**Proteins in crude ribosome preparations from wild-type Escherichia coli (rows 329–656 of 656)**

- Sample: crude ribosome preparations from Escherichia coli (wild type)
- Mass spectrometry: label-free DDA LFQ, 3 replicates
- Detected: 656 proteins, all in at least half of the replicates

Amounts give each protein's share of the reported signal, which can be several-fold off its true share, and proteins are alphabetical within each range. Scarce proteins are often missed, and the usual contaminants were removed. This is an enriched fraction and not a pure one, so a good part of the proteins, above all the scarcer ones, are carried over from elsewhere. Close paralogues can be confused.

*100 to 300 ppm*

| Gene | Name | Known location |
| --- | --- | --- |
| ackA | Acetate kinase | cytoplasm |
| acnB | Aconitate hydratase B |  |
| deoB | Phosphopentomutase | cytoplasm |
| dksA | RNA polymerase-binding transcription factor DksA | cytoplasm |
| fabD | Malonyl CoA-acyl carrier protein transacylase |  |
| folE | GTP cyclohydrolase 1 |  |
| glmS | Glutamine--fructose-6-phosphate aminotransferase [isomerizing] | cytoplasm |
| hflC | Modulator of FtsH protease HflC | cell inner membrane |
| hrpA | ATP-dependent RNA helicase HrpA |  |
| lepA | Elongation factor 4 | cell inner membrane |
| lrp | Leucine-responsive regulatory protein |  |
| nadB | L-aspartate oxidase | cytoplasm |
| pepN | Aminopeptidase N | cell inner membrane |
| polB | DNA polymerase II |  |
| proS | Proline--tRNA ligase | cytoplasm |
| rpoD | RNA polymerase sigma factor RpoD | cytoplasm |
| rsmI | Ribosomal RNA small subunit methyltransferase I | cytoplasm |
| speA | Biosynthetic arginine decarboxylase | periplasm |
| tnaA | Tryptophanase | cytoplasm |
| topA | DNA topoisomerase 1 |  |
| valS | Valine--tRNA ligase | cytoplasm |
| yiaF | Uncharacterized protein YiaF |  |
| zwf | Glucose-6-phosphate 1-dehydrogenase |  |

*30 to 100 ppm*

| Gene name | Protein | Known location |
| --- | --- | --- |
| aceB | Malate synthase A | cytoplasm |
| acrA | Multidrug efflux pump subunit AcrA | cell inner membrane |
| add | Adenosine deaminase |  |
| ahpF | Alkyl hydroperoxide reductase subunit F |  |
| allR | HTH-type transcriptional repressor AllR |  |
| amiA | N-acetylmuramoyl-L-alanine amidase AmiA | periplasm |
| amiC | N-acetylmuramoyl-L-alanine amidase AmiC | periplasm |
| ansB | L-asparaginase 2 | periplasm |
| apt | Adenine phosphoribosyltransferase | cytoplasm |
| argP | HTH-type transcriptional regulator ArgP |  |
| argR | Arginine repressor | cytoplasm |
| argS | Arginine--tRNA ligase | cytoplasm |
| aroC | Chorismate synthase |  |
| asd | Aspartate-semialdehyde dehydrogenase |  |
| aspC | Aspartate aminotransferase | cytoplasm |
| atpH | ATP synthase subunit delta | cell inner membrane |
| bamA | Outer membrane protein assembly factor BamA | cell outer membrane |
| bamB | Outer membrane protein assembly factor BamB | cell outer membrane |
| bamD | Outer membrane protein assembly factor BamD | cell outer membrane |
| carA | Carbamoyl phosphate synthase small chain |  |
| carB | Carbamoyl phosphate synthase large chain |  |
| corA | Magnesium transport protein CorA | cell inner membrane |
| cpxR | Transcriptional regulatory protein CpxR | cytoplasm |
| crl | Sigma factor-binding protein Crl | cytoplasm |
| cspD | Cold shock-like protein CspD | cytoplasm |
| cysB | HTH-type transcriptional regulator CysB | cytoplasm |
| cysS | Cysteine--tRNA ligase | cytoplasm |
| dacA | D-alanyl-D-alanine carboxypeptidase DacA | cell inner membrane |
| damX | Cell division protein DamX | cell inner membrane |
| dapA | 4-hydroxy-tetrahydrodipicolinate synthase | cytoplasm |
| dapF | Diaminopimelate epimerase | cytoplasm |
| dcm | DNA-cytosine methyltransferase |  |
| ddlA | D-alanine--D-alanine ligase A | cytoplasm |
| degQ | Periplasmic pH-dependent serine endoprotease DegQ | periplasm |
| deoC | Deoxyribose-phosphate aldolase | cytoplasm |
| dolP | Outer membrane lipoprotein DolP | cell outer membrane |
| dusA | tRNA-dihydrouridine(20/20a) synthase |  |
| dut | Deoxyuridine 5'-triphosphate nucleotidohydrolase | cytoplasm |
| dxs | 1-deoxy-D-xylulose-5-phosphate synthase |  |
| eda | KHG/KDPG aldolase | cytoplasm |
| ettA | Energy-dependent translational throttle protein EttA | cytoplasm |
| fbp | Fructose-1,6-bisphosphatase class 1 | cytoplasm |
| fdhE | Protein FdhE | cytoplasm |
| fdoG | Formate dehydrogenase-O major subunit | periplasm |
| ffh | Signal recognition particle protein | cytoplasm |
| fmt | Methionyl-tRNA formyltransferase |  |
| frdA | Fumarate reductase flavoprotein subunit | cell inner membrane |
| frdB | Fumarate reductase iron-sulfur subunit | cell inner membrane |
| fruB | Multiphosphoryl transfer protein | cytoplasm |
| ftsY | Signal recognition particle receptor FtsY | cell inner membrane and cytoplasm |
| galF | UTP--glucose-1-phosphate uridylyltransferase |  |
| gatA | PTS system galactitol-specific EIIA component | cytoplasm |
| gatZ | D-tagatose-1,6-bisphosphate aldolase subunit GatZ |  |
| gcvP | Glycine dehydrogenase (decarboxylating) |  |
| gldA | Glycerol dehydrogenase |  |
| glf | UDP-galactopyranose mutase |  |
| glk | Glucokinase | cytoplasm |
| gltA | Citrate synthase |  |
| gltB | Glutamate synthase [NADPH] large chain |  |
| glyQ | Glycine--tRNA ligase alpha subunit | cytoplasm |
| greA | Transcription elongation factor GreA |  |
| grxB | Glutaredoxin 2 |  |
| gyrB | DNA gyrase subunit B | cytoplasm |
| hemB | Delta-aminolevulinic acid dehydratase |  |
| hemL | Glutamate-1-semialdehyde 2,1-aminomutase | cytoplasm |
| hemY | Protein HemY | cell inner membrane |
| hisB | Histidine biosynthesis bifunctional protein HisB | cytoplasm |
| hldE | Bifunctional protein HldE |  |
| hsdM | Type I restriction enzyme EcoKI methylase subunit |  |
| hslO | 33 kDa chaperonin | cytoplasm |
| hslU | ATP-dependent protease ATPase subunit HslU | cytoplasm |
| iscR | HTH-type transcriptional regulator IscR |  |
| ispU | Ditrans,polycis-undecaprenyl-diphosphate synthase ((2E,6E)-farnesyl-diphosphate specific) |  |
| ivy | Inhibitor of vertebrate lysozyme | periplasm |
| katE | Catalase HPII | cytoplasm |
| kbp | Potassium binding protein Kbp | cytoplasm |
| kdgR | HTH-type transcriptional regulator KdgR | cytoplasm |
| kdsA | 2-dehydro-3-deoxyphosphooctonate aldolase | cytoplasm |
| ligA | DNA ligase |  |
| lolD | Lipoprotein-releasing system ATP-binding protein LolD | cell inner membrane |
| malE | Maltose/maltodextrin-binding periplasmic protein | periplasm |
| malK | Maltose/maltodextrin import ATP-binding protein MalK | cell inner membrane |
| malM | Maltose operon periplasmic protein | periplasm |
| malQ | 4-alpha-glucanotransferase | cytoplasm |
| manZ | PTS system mannose-specific EIID component | cell inner membrane |
| mdh | Malate dehydrogenase |  |
| metK | S-adenosylmethionine synthase | cytoplasm |
| metQ | D-methionine-binding lipoprotein MetQ | cell membrane |
| mgtA | Magnesium-transporting ATPase, P-type 1 | cell inner membrane |
| miaB | tRNA-2-methylthio-N(6)-dimethylallyladenosine synthase | cytoplasm |
| mnmG | tRNA uridine 5-carboxymethylaminomethyl modification enzyme MnmG | cytoplasm |
| mreB | Cell shape-determining protein MreB | cytoplasm |
| msbA | ATP-dependent lipid A-core flippase | cell inner membrane |
| murA | UDP-N-acetylglucosamine 1-carboxyvinyltransferase | cytoplasm |
| nadE | NH(3)-dependent NAD(+) synthetase |  |
| nadR | Trifunctional NAD biosynthesis/regulator protein NadR | cell membrane and cytoplasm |
| nagD | Ribonucleotide monophosphatase NagD |  |
| nanR | HTH-type transcriptional repressor NanR |  |
| narG | Respiratory nitrate reductase 1 alpha chain | cell membrane |
| ndk | Nucleoside diphosphate kinase | cytoplasm |
| nfsB | Oxygen-insensitive NAD(P)H nitroreductase |  |
| nfuA | Fe/S biogenesis protein NfuA |  |
| nirB | Nitrite reductase (NADH) large subunit |  |
| nlpD | Murein hydrolase activator NlpD | cell inner membrane |
| nrdA | Ribonucleoside-diphosphate reductase 1 subunit alpha |  |
| nudC | NAD-capped RNA hydrolase NudC |  |
| nuoA | NADH-quinone oxidoreductase subunit A | cell inner membrane |
| nuoF | NADH-quinone oxidoreductase subunit F |  |
| ompC | Outer membrane porin C | cell outer membrane |
| ompR | DNA-binding dual transcriptional regulator OmpR | cytoplasm |
| oppF | Oligopeptide transport ATP-binding protein OppF | cell inner membrane |
| osmY | Osmotically-inducible protein Y | periplasm |
| panB | 3-methyl-2-oxobutanoate hydroxymethyltransferase | cytoplasm |
| pckA | Phosphoenolpyruvate carboxykinase (ATP) | cytoplasm |
| pdhR | Pyruvate dehydrogenase complex repressor |  |
| pepB | Peptidase B | cytoplasm |
| pepD | Cytosol non-specific dipeptidase |  |
| pepQ | Xaa-Pro dipeptidase |  |
| pgl | 6-phosphogluconolactonase |  |
| phoP | Transcriptional regulatory protein PhoP | cytoplasm |
| plsB | Glycerol-3-phosphate acyltransferase | cell inner membrane |
| pmbA | Metalloprotease PmbA | cytoplasm |
| pmrD | Signal transduction protein PmrD |  |
| pntA | NAD(P) transhydrogenase subunit alpha | cell inner membrane |
| pntB | NAD(P) transhydrogenase subunit beta | cell inner membrane |
| polA | DNA polymerase I |  |
| ppc | Phosphoenolpyruvate carboxylase |  |
| ppiC | Peptidyl-prolyl cis-trans isomerase C | cytoplasm |
| ppiD | Periplasmic chaperone PpiD | cell inner membrane |
| ppnN | Pyrimidine/purine nucleotide 5'-monophosphate nucleosidase |  |
| ppx | Exopolyphosphatase | cell membrane |
| prc | Tail-specific protease | cell inner membrane |
| prfA | Peptide chain release factor RF1 | cytoplasm |
| prmB | Ribosomal protein uL3 glutamine methyltransferase |  |
| proB | Glutamate 5-kinase | cytoplasm |
| proP | Proline/betaine transporter | cell inner membrane |
| proX | Glycine betaine/proline betaine-binding periplasmic protein | periplasm |
| psd | Phosphatidylserine decarboxylase proenzyme | cell membrane |
| ptsH | Phosphocarrier protein HPr | cytoplasm |
| purR | HTH-type transcriptional repressor PurR |  |
| purU | Formyltetrahydrofolate deformylase |  |
| pyrB | Aspartate carbamoyltransferase catalytic subunit |  |
| pyrD | Dihydroorotate dehydrogenase (quinone) | cell membrane |
| pyrH | Uridylate kinase | cytoplasm |
| pyrI | Aspartate carbamoyltransferase regulatory chain |  |
| rapA | RNA polymerase-associated protein RapA |  |
| rbsB | Ribose import binding protein RbsB | periplasm |
| rdgC | Recombination-associated protein RdgC | cytoplasm and nucleoid |
| rdsA | Ribosomal RNA dihydrouridine synthase |  |
| rfbA | Glucose-1-phosphate thymidylyltransferase 1 |  |
| rfbB | dTDP-glucose 4,6-dehydratase 1 |  |
| rfbD | dTDP-4-dehydrorhamnose reductase |  |
| ribE | 6,7-dimethyl-8-ribityllumazine synthase |  |
| rlmM | Ribosomal RNA large subunit methyltransferase M | cytoplasm |
| rluE | Ribosomal large subunit pseudouridine synthase E |  |
| rluF | Dual-specificity RNA pseudouridine synthase RluF |  |
| rng | Ribonuclease G | cytoplasm and cell inner membrane |
| rodZ | Cytoskeleton protein RodZ | cell inner membrane |
| roxA | Ribosomal protein uL16 3-hydroxylase |  |
| rpiA | Ribose-5-phosphate isomerase A |  |
| rsgA | Small ribosomal subunit biogenesis GTPase RsgA | cytoplasm |
| rsmE | Ribosomal RNA small subunit methyltransferase E | cytoplasm |
| sdhA | Succinate dehydrogenase flavoprotein subunit | cell inner membrane |
| selA | L-seryl-tRNA(Sec) selenium transferase | cytoplasm |
| serC | Phosphoserine aminotransferase | cytoplasm |
| slmA | Nucleoid occlusion factor SlmA | cytoplasm and nucleoid |
| smrB | Ribosome rescue factor SmrB |  |
| speB | Agmatinase |  |
| sucC | Succinate--CoA ligase [ADP-forming] subunit beta |  |
| sucD | Succinate--CoA ligase [ADP-forming] subunit alpha |  |
| surA | Chaperone SurA | periplasm |
| tdk | Thymidine kinase | cytoplasm |
| tmaR | Pole-localizer protein TmaR | cytoplasm |
| trxB | Thioredoxin reductase | cytoplasm |
| ttcA | tRNA-cytidine(32) 2-sulfurtransferase | cytoplasm |
| ubiE | Ubiquinone/menaquinone biosynthesis C-methyltransferase UbiE | cytoplasm |
| usg | USG-1 protein |  |
| uvrC | UvrABC system protein C | cytoplasm |
| wbbI | Beta-1,6-galactofuranosyltransferase WbbI | cytoplasm |
| wrbA | NAD(P)H dehydrogenase (quinone) |  |
| xseB | Exodeoxyribonuclease 7 small subunit | cytoplasm |
| yaeH | UPF0325 protein YaeH |  |
| yajD | Putative HNH nuclease YajD |  |
| yajG | Uncharacterized lipoprotein YajG | cell membrane |
| yajL | Protein/nucleic acid deglycase 3 |  |
| ybaK | Cys-tRNA(Pro)/Cys-tRNA(Cys) deacylase YbaK | cytoplasm |
| ybeD | UPF0250 protein YbeD |  |
| ybgI | GTP cyclohydrolase 1 type 2 homolog |  |
| ybiS | Probable L,D-transpeptidase YbiS | periplasm |
| ybiT | Probable ATP-binding protein YbiT |  |
| ycaO | Ribosomal protein S12 methylthiotransferase accessory factor YcaO |  |
| ycaR | UPF0434 protein YcaR |  |
| yccJ | Uncharacterized protein YccJ |  |
| ycdY | Chaperone protein YcdY |  |
| ychN | Protein YchN |  |
| ydfG | NADP-dependent 3-hydroxy acid dehydrogenase YdfG |  |
| ydfK/ynaE | Cold shock protein YdfK |  |
| ydgA | Protein YdgA | cell inner membrane |
| ydjA | Putative NAD(P)H nitroreductase YdjA |  |
| yecA | Uncharacterized protein YecA |  |
| yeiP | Elongation factor P-like protein |  |
| yejL | UPF0352 protein YejL |  |
| yffS | Uncharacterized protein YffS |  |
| yfgM | Ancillary SecYEG translocon subunit | cell inner membrane |
| ygfZ | tRNA-modifying protein YgfZ | cytoplasm |
| yggX | Probable Fe(2+)-trafficking protein |  |
| ygiN | Probable quinol monooxygenase YgiN |  |
| ygiW | Protein YgiW | periplasm |
| yidC | Membrane protein insertase YidC | cell inner membrane |
| yjdM | Protein YjdM |  |
| zapA | Cell division protein ZapA | cytoplasm |
| zapD | Cell division protein ZapD | cytoplasm |

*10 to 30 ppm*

| Gene name | Protein name | Known location |
| --- | --- | --- |
| acrB | Multidrug efflux pump subunit AcrB | cell inner membrane |
| aldA | Lactaldehyde dehydrogenase |  |
| artI | Putative ABC transporter arginine-binding protein 2 | periplasm |
| bamC | Outer membrane protein assembly factor BamC | cell outer membrane |
| cfa | Cyclopropane-fatty-acyl-phospholipid synthase | cytoplasm |
| coaBC | Coenzyme A biosynthesis bifunctional protein CoaBC |  |
| cpoB | Cell division coordinator CpoB | periplasm |
| cysI | Sulfite reductase [NADPH] hemoprotein beta-component |  |
| cysP | Thiosulfate-binding protein | periplasm |
| dacC | D-alanyl-D-alanine carboxypeptidase DacC | cell inner membrane |
| dadA | D-amino acid dehydrogenase | cell inner membrane |
| elbB | Glyoxalase ElbB |  |
| evgA | DNA-binding transcriptional activator EvgA | cytoplasm |
| fadR | Fatty acid metabolism regulator protein | cytoplasm |
| frsA | Esterase FrsA |  |
| fumA | Fumarate hydratase class I, aerobic |  |
| gatD | Galactitol 1-phosphate 5-dehydrogenase |  |
| gcvA | Glycine cleavage system transcriptional activator | cytoplasm |
| ghrA | Glyoxylate/hydroxypyruvate reductase A | cytoplasm |
| glnH | Glutamine-binding periplasmic protein | periplasm |
| glsA2 | Glutaminase 2 |  |
| gor | Glutathione reductase | cytoplasm |
| hemX | Protein HemX | cell inner membrane |
| hflD | High frequency lysogenization protein HflD | cytoplasm and cell inner membrane |
| hscA | Chaperone protein HscA |  |
| iadA | Isoaspartyl dipeptidase | cytoplasm |
| lpoA | Penicillin-binding protein activator LpoA | cell outer membrane |
| lptD | LPS-assembly protein LptD | cell outer membrane |
| mlaA | Intermembrane phospholipid transport system lipoprotein MlaA | cell outer membrane |
| mlaC | Intermembrane phospholipid transport system binding protein MlaC | periplasm |
| mnmC | tRNA 5-methylaminomethyl-2-thiouridine biosynthesis bifunctional protein MnmC | cytoplasm |
| modE | DNA-binding transcriptional dual regulator ModE | cytoplasm |
| moeA | Molybdopterin molybdenumtransferase |  |
| mtlA | PTS system mannitol-specific EIICBA component | cell inner membrane |
| mug | G/U mismatch-specific DNA glycosylase | cytoplasm |
| mukB | Chromosome partition protein MukB | cytoplasm and nucleoid |
| murC | UDP-N-acetylmuramate--L-alanine ligase | cytoplasm |
| murE | UDP-N-acetylmuramoyl-L-alanyl-D-glutamate--2,6-diaminopimelate ligase | cytoplasm |
| narH | Respiratory nitrate reductase 1 beta chain | cell membrane |
| osmE | Osmotically-inducible putative lipoprotein OsmE | cell inner membrane |
| pal | Peptidoglycan-associated lipoprotein | cell outer membrane |
| panC | Pantothenate synthetase | cytoplasm |
| pgm | Phosphoglucomutase | cytoplasm |
| pheA | Bifunctional chorismate mutase/prephenate dehydratase | cytoplasm |
| ppk | Polyphosphate kinase | cell membrane |
| prlC | Oligopeptidase A |  |
| proXp-y | Multifunctional Ser/Thr-tRNA deacylase ProXp-y | cytoplasm |
| pspA | Phage shock protein A | cytoplasm and cell inner membrane |
| purH | Bifunctional purine biosynthesis protein PurH |  |
| rlmD | 23S rRNA (uracil(1939)-C(5))-methyltransferase RlmD |  |
| rpe | Ribulose-phosphate 3-epimerase |  |
| rsmF | Ribosomal RNA small subunit methyltransferase F | cytoplasm |
| sdhB | Succinate dehydrogenase iron-sulfur subunit | cell inner membrane |
| spoT | Bifunctional (p)ppGpp synthase/hydrolase SpoT | cytoplasm |
| talA | Transaldolase A | cytoplasm |
| thrA | Bifunctional aspartokinase/homoserine dehydrogenase 1 |  |
| tolB | Tol-Pal system protein TolB | periplasm |
| tolC | Outer membrane protein TolC | cell outer membrane |
| ucpA | Oxidoreductase UcpA |  |
| uspA | Universal stress protein A | cytoplasm |
| uup | ATP-binding protein Uup | cytoplasm |
| uvrA | UvrABC system protein A | cytoplasm |
| waaF | Lipopolysaccharide heptosyltransferase 2 |  |
| waaG | Lipopolysaccharide glucosyltransferase WaaG | cell inner membrane |
| wzzB | Chain length determinant protein | cell inner membrane |
| xerC | Tyrosine recombinase XerC | cytoplasm |
| xynR | HTH-type transcriptional regulator XynR |  |
| yaaA | DNA-binding and peroxide stress resistance protein YaaA | cytoplasm |
| ybhC | Putative acyl-CoA thioester hydrolase YbhC | cell outer membrane |
| ycbB | Probable L,D-transpeptidase YcbB | membrane |
| yciH | Uncharacterized protein YciH |  |
| yehS | Uncharacterized protein YehS |  |
| yejK | Nucleoid-associated protein YejK | cytoplasm and nucleoid |
| yggS | Pyridoxal phosphate homeostasis protein |  |
| ygiM | Uncharacterized protein YgiM | membrane |
| ygiQ | UPF0313 protein YgiQ |  |
| ygjP | UTP pyrophosphatase |  |
| yheS | Probable ATP-binding protein YheS |  |
| yiaD | Probable lipoprotein YiaD | cell inner membrane and cell outer membrane |
| ynhG | Probable L,D-transpeptidase YnhG | periplasm |
| yqjI | Transcriptional regulator YqjI |  |

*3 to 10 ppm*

| Gene | Description | Known location |
| --- | --- | --- |
| dcyD | D-cysteine desulfhydrase |  |
| deoA | Thymidine phosphorylase |  |
| gabD | Succinate-semialdehyde dehydrogenase [NADP(+)] GabD |  |
| mglB | D-galactose/methyl-galactoside binding periplasmic protein MglB | periplasm |
| mlaD | Intermembrane phospholipid transport system binding protein MlaD | cell inner membrane |
| ppsA | Phosphoenolpyruvate synthase |  |
| purC | Phosphoribosylaminoimidazole-succinocarboxamide synthase |  |
| rimJ | [Ribosomal protein uS5]-alanine N-acetyltransferase | cytoplasm |
| rsmJ | Ribosomal RNA small subunit methyltransferase J | cytoplasm |
| slt | Soluble lytic murein transglycosylase | periplasm |
| ubiD | 3-octaprenyl-4-hydroxybenzoate carboxy-lyase | cell membrane |

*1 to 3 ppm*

| Symbol | Protein |
| --- | --- |
| glpK | Glycerol kinase |